## Bos taurus PPP3R1 – Calcineurin subunit B type 1

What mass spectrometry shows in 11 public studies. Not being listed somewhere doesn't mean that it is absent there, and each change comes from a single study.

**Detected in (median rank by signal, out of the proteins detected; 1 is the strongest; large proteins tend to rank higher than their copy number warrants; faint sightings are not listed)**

* cerebral cortex | #380 of 1200 (1 study)
* endometrial epithelial cells | #880 of 1700 (1 study)
* arcuate nucleus | #1500 of 4300 (1 study)
* submandibular gland | #1300 of 3100 (1 study)
* testis | #1600 of 4400 (1 study)
* granulosa cells | #2000 of 4100 (1 study)
* rumen epithelium | #1900 of 3000 (1 study)
* anterior pituitary | #2500 of 3800 (1 study)
* kidney | #3300 of 5200 (1 study)
* myoblasts | #3200 of 4800 (1 study)

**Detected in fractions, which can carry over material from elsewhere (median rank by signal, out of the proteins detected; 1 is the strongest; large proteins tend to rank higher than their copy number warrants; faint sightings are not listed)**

* rod outer segments, membranes | #740 of 2900 (1 study)